**Compounds identified in raw beef (Bos taurus) by LC-MS/MS**

Raw beef steaks and meat were frozen, extracted with ethanol and analysed by reverse-phase liquid chromatography with tandem mass spectrometry in positive ion mode. Compounds were named by matching fragmentation spectra to reference libraries. Skeletal muscle contains high amounts of histidine-containing dipeptides, which act as pH buffers and antioxidants.

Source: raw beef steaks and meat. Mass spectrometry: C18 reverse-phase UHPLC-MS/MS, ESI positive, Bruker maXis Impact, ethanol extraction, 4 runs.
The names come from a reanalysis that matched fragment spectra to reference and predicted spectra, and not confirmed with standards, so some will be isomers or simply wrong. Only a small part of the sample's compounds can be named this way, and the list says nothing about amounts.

metabolite	runs seen in
Carnosine	4/4
Phenylalanine	4/4
Tryptophan	3/4
Tyrosine	3/4
Anserine	2/4
Histidine	2/4
N-Acetylhistidine	2/4

Carnosine (beta-alanyl-histidine) and its methylated form anserine, the characteristic dipeptides of vertebrate muscle, were identified, together with histidine and N-acetylhistidine.